Schizosaccharomyces pombe mak16 (Protein mak16) [Q9UTE6]

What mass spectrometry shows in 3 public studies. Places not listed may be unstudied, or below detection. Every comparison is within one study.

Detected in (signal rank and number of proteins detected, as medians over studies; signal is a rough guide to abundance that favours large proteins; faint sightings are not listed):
- cultured cells [#1900 of 3600 (1 study)]

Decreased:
- phosphate-free medium for 4 h vs before starvation — Schizosaccharomyces pombe whole-cell lysates — 1.5x
- phosphate-free medium for 8 h vs before starvation — Schizosaccharomyces pombe whole-cell lysates — 1.9x
- phosphate-free medium for 12 h vs before starvation — Schizosaccharomyces pombe whole-cell lysates — 2.2x
- phosphate-free medium for 24 h vs before starvation — Schizosaccharomyces pombe whole-cell lysates — 2.1x

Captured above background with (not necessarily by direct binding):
- Hap2-GFP pull-down vs untagged control — anti-GFP pull-downs from fission yeast cells — quantified only in Hap2-GFP bait (n=3)